## Newly synthesized proteins captured from human A375 melanoma culture medium: azidohomoalanine labeling versus methionine control

Human A375 melanoma cells were grown in serum-containing medium with azidohomoalanine (AHA), a methionine analogue that is built into proteins as they are made. AHA-containing proteins released into the medium were then captured on an automated platform through a click-chemistry reaction with an alkyne-containing conjugate that carries a binding bait. Cells given ordinary methionine went through the same capture and serve as the background control, so proteins higher on the AHA side are those truly made by the cells during labeling, not carried over nonspecifically or from the serum.

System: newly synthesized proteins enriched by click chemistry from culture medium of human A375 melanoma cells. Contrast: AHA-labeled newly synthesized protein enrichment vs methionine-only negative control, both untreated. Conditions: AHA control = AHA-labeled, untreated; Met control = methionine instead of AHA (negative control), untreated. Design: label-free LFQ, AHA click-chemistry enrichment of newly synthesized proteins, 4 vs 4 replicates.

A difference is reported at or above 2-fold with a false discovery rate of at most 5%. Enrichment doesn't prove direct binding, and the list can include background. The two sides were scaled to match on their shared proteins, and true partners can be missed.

Of 145 proteins tested, 85 were enriched.

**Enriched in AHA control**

| Symbol | Protein id | Fold |
| --- | --- | --- |
| PLAT | P00750 | 670x |
| SPARC | P09486 | 110x |
| MMP2 | P08253 | 80x |
| TGFBI | Q15582 | 64x |
| PCOLCE | Q15113 | 57x |
| NID1 | P14543 | 50x |
| LAMC1 | P11047 | 37x |
| LAMB1 | P07942 | 27x |
| GSN | P06396 | 23x |
| LGALS3BP | Q08380 | 19x |
| HSPG2 | P98160 | 13x |
| PLOD1 | Q02809 | 7.9x |
| OLFML3 | Q9NRN5 | 7.3x |
| PDIA3 | P30101 | 6.5x |
| LOXL2 | Q9Y4K0 | 5.6x |
| SRPX | P78539 | 4.5x |
| TNC | P24821 | 4x |
| FN1 | P02751 | 3.9x |
| PLOD3 | O60568 | 3.6x |
| SERPINA3 | P01011 | 3.5x |
| COL6A1 | P12109 | 3.3x |
| SERPINE2 | P07093 | 2.3x |

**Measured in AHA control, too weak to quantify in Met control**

| Gene | Accession | Replicates detected |
| --- | --- | --- |
| VGF | O15240 | 4/4 |
| NUCB1 | Q02818 | 4/4 |
| TIMP1 | P01033 | 4/4 |
| PSAP | P07602 | 4/4 |
| ECM1 | Q16610 | 4/4 |
| IGFBP2 | P18065 | 4/4 |
| CCN2 | P29279 | 4/4 |
| TIMP2 | P16035 | 4/4 |
| CLSTN1 | O94985 | 4/4 |
| CST3 | P01034 | 4/4 |
| HSPA5 | P11021 | 4/4 |
| DAG1 | Q14118 | 4/4 |
| APP | P05067 | 4/4 |
| INHBA | P08476 | 4/4 |
| IGFBP3 | P17936 | 4/4 |
| COL4A2 | P08572 | 4/4 |
| LAMA4 | Q16363 | 4/4 |
| IGF2 | P01344 | 4/4 |
| CD109 | Q6YHK3 | 4/4 |
| B2M | P61769 | 4/4 |
| MIA | Q16674 | 4/4 |
| ADAMTS1 | Q9UHI8 | 4/4 |
| CHRDL1 | Q9BU40 | 4/4 |
| CALU | O43852 | 4/4 |
| SPP1 | P10451 | 4/4 |
| OAF | Q86UD1 | 4/4 |
| COL19A1 | Q14993 | 4/4 |
| SOD3 | P08294 | 4/4 |
| NUCB2 | P80303 | 4/4 |
| HSP90B1 | P14625 | 4/4 |
| MINPP1 | Q9UNW1 | 4/4 |
| QSOX1 | O00391 | 4/4 |
| ADAM10 | O14672 | 4/4 |
| CTHRC1 | Q96CG8 | 4/4 |
| CTSB | P07858 | 4/4 |
| HSPA1B/HSPA1A | P0DMV9 | 4/4 |
| HTRA1 | Q92743 | 4/4 |
| APLP2 | Q06481 | 4/4 |
| CSPG4 | Q6UVK1 | 4/4 |
| CD44 | P16070 | 4/4 |
| COL5A2 | P05997 | 4/4 |
| COL4A1 | P02462 | 4/4 |
| HSPA13 | P48723 | 4/4 |
| SFRP1 | Q8N474 | 4/4 |
| ITIH5 | Q86UX2 | 4/4 |
| SERPINF1 | P36955 | 4/4 |
| LGMN | Q99538 | 4/4 |
| PCDH1 | Q08174 | 4/4 |
| ADAM9 | Q13443 | 4/4 |
| HMCN1 | Q96RW7 | 4/4 |
| HEXB | P07686 | 4/4 |
| PAM | P19021 | 4/4 |
| JAG1 | P78504 | 4/4 |
| AGRN | O00468 | 4/4 |
| SCRG1 | O75711 | 4/4 |
| GANAB | Q14697 | 4/4 |
| ENPP2 | Q13822 | 4/4 |
| GLG1 | Q92896 | 4/4 |
| P4HB | P07237 | 4/4 |
| NRP2 | O60462 | 4/4 |
| CALR | P27797 | 4/4 |
| VIM | P08670 | 4/4 |
| HYOU1 | Q9Y4L1 | 4/4 |

The AHA-labeled captures are dominated by secreted and extracellular-matrix proteins: tissue plasminogen activator, SPARC, MMP2, TGFBI, nidogen, laminin chains and procollagen-processing enzymes. Endoplasmic reticulum residents such as BiP, calreticulin and PDIA3 also appear. They pass through the secretory pathway and can leak into the medium, so they do not all reflect active secretion.